**gtaB (UTP--glucose-1-phosphate uridylyltransferase) in Bacillus subtilis**

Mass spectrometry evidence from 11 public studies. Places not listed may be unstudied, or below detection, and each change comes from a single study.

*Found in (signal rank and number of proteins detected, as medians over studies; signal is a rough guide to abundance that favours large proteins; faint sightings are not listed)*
- pellicle biofilm  rank 80 of 2500 (1 study)
- cultured cells  rank 110 of 1700 (6 studies, 59 to 130)
- spores and germinating cells  rank 180 of 1500 (1 study)
- spores  rank 200 of 1300 (1 study)

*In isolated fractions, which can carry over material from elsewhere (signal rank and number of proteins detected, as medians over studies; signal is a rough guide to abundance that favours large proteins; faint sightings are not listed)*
- cultured cells, soluble fraction  rank 200 of 1700 (1 study)
- cultured cells, cytosol  rank 170 of 930 (2 studies, 160 to 170)

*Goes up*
- Bacillus subtilis PY79 wild-type cells; 3% ethanol (60 min) vs untreated: 2.8× (n=3)
- Bacillus subtilis PY79 cells with clean deletion of rsbRA-rsbS and all other stressosome components; 3% ethanol (60 min) vs untreated, in stressosome deletion strain: 1.6× (n=3)
- Bacillus subtilis PY79 cells with stop codons in rsbRA and rsbS and deletion of other stressosome components; 3% ethanol (60 min) vs untreated, in rsbRA/rsbS stop-codon strain: 3.5× (n=3)
- Bacillus subtilis cultures grown in LB medium at 37 °C; 15 min at 54 °C vs before heat shock, wild type: 1.8× (n=3)
- Bacillus subtilis cultures grown in LB medium at 37 °C; 30 min at 54 °C vs before heat shock, wild type: 1.9× (n=3)
- Bacillus subtilis cultures grown in LB medium at 37 °C; 60 min at 54 °C vs before heat shock, wild type: 1.9× (n=3)
- Bacillus subtilis cultures grown in LB medium at 37 °C; 60 min at 54 °C vs before heat shock, ymcA deletion: 1.6× (n=3)
- Bacillus subtilis 168 cells grown in LB; transition phase vs late exponential phase, ymcA deletion: 1.9× (n=4)
- Bacillus subtilis 168 cells grown in LB; transition phase vs late exponential phase, (p)ppGpp0 mutant: 3.2× (n=4)
- Bacillus subtilis 168 cells grown in LB; transition phase vs late exponential phase, (p)ppGpp0 ymcA double mutant: 2.5× (n=4)